Staphylococcus aureus Respiratory nitrate reductase, beta subunit (narH)

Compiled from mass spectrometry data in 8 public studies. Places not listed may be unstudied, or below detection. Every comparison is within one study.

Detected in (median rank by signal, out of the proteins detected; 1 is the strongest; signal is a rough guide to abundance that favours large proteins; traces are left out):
cultured cells — rank 630 of 1500 (7 studies, 200 to 1300)

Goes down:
pooled human serum (2 h) vs RPMI 1640 medium (2 h) — Staphylococcus aureus strain BPH2819 cultured cells — 5.1× (n=6)
crizotinib (0.5x MIC, 1 h) vs untreated — S. aureus Newman cultured in TSB — 26× (n=3)
500 µM 2,2-dipyridyl (6 h) vs untreated — Staphylococcus aureus USA300 LAC wild-type cells grown in TSB — quantified only in untreated (n=3)
6 µM L15 (5 h) vs DMSO — Staphylococcus aureus USA300 Lac (JE2) cells — 2.7× (n=4)